## Chmp5, Charged multivesicular body protein 5 in Rattus norvegicus

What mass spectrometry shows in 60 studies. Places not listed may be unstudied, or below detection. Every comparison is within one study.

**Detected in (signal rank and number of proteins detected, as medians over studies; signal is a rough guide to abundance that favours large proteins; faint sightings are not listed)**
* urine; rank 680 of 1900 (1 study)
* medial prefrontal cortex; rank 1200 of 4500 (1 study)
* PC12 cells; rank 1100 of 3600 (3 studies, 840 to 1600)
* cerebellar white matter; rank 1400 of 4900 (1 study)
* oligodendrocyte precursor cells; rank 1200 of 3400 (1 study)
* INS-1 832/13 cells; rank 1200 of 3200 (1 study)
* cerebellum molecular layer; rank 1500 of 5100 (1 study)
* INS-1E cells; rank 1700 of 6300 (2 studies, 1600 to 1800)
* blood; rank 820 of 1400 (1 study)
* submandibular gland; rank 1500 of 4700 (1 study)
* spinal dorsal horn; rank 940 of 1700 (1 study)
* glomerulus; rank 1800 of 6200 (1 study)
* INS-1 cells; rank 1700 of 5000 (1 study)
* cerebral cortex; rank 1500 of 3900 (1 study)
* neurointermediate lobe of pituitary; rank 2000 of 7400 (2 studies, 1800 to 2300)
* lung; rank 1700 of 5100 (3 studies, 900 to 1800)
* hippocampus; rank 1600 of 4400 (7 studies, 940 to 2800)
* kidney tubules; rank 1800 of 5900 (1 study)
* bone marrow mesenchymal stromal cells; rank 2100 of 7300 (1 study)
* nucleus accumbens; rank 1900 of 5900 (2 studies, 1700 to 2200)
* liver; rank 1600 of 4100 (5 studies, 1000 to 4200)
* kidney; rank 1800 of 5100 (5 studies, 1600 to 4700)
* spinal cord; rank 2200 of 5500 (4 studies, 860 to 4800)
* frontal cortex; rank 2400 of 5800 (2 studies, 1500 to 3300)
* spleen; rank 1600 of 2600 (1 study)
* heart ventricle; rank 1500 of 2100 (1 study)
* cardiomyocytes; rank 2300 of 4700 (2 studies, 1100 to 3400)
* astrocytes; rank 2000 of 3700 (1 study)
* brain; rank 2000 of 3600 (4 studies, 1500 to 2300)
* cortical neurons; rank 2600 of 4700 (1 study)
* lateral septum; rank 2300 of 3800 (1 study)
* thymus; rank 2400 of 3800 (1 study)
* trigeminal ganglion; rank 2700 of 4800 (1 study)
* atrial cardiomyocytes; rank 2700 of 4400 (1 study)
* left atrium; rank 3200 of 5600 (1 study)
* left ventricle; rank 3100 of 5400 (1 study)
* right ventricle; rank 3100 of 5300 (1 study)
* medial amygdala; rank 2900 of 4500 (1 study)
* right atrium; rank 3400 of 5700 (1 study)
* testis; rank 3400 of 5600 (1 study)
* heart; rank 3200 of 4600 (5 studies, 660 to 4300)
* NR8383 cells; rank 4100 of 6000 (1 study)

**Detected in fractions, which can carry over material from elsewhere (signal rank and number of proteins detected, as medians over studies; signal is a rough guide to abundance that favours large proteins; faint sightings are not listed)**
* INS-1E cells, cytoplasm; rank 780 of 6800 (1 study)

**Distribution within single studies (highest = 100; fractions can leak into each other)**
* lung 100, kidney 65, skeletal muscle 49, testis 39
* fractions of INS-1E cells: cytoplasm 100, whole 26, nucleus 5, membranes 2

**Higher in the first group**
* membrane-enriched fraction of rat L6 myoblast cell line differentiated into myotubes | 7-day myotubes vs undifferentiated myoblasts | 1.3x (n=3)

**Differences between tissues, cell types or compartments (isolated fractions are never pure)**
* femoral bone tissue of rats | defect callus with scaffold vs contralateral bone, non-diabetic rats, 21 days | 1.7x higher (n=4)
* femoral bone tissue of rats | defect callus with scaffold vs contralateral bone, diabetic rats, 21 days | 1.7x higher (n=4)
* Rattus norvegicus INS-1E cells | cytoplasm vs total lysate | 2.8x higher (n=3)
* Rattus norvegicus INS-1E cells | membrane fraction vs total lysate | 15x lower (n=3)
* Rattus norvegicus INS-1E cells | nucleus vs total lysate | 5.4x lower (n=3)
* Rattus norvegicus | testis vs kidney | 1.6x lower (n=4)